Mytilus galloprovincialis MGAL_10B051070 Proteasome subunit alpha type

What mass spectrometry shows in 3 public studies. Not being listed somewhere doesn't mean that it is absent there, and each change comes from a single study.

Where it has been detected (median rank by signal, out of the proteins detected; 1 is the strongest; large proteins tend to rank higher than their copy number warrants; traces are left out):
- gill [#320 of 3600 (1 study)]
- oocytes [#300 of 2700 (1 study)]
- hemocytes [#440 of 1100 (1 study)]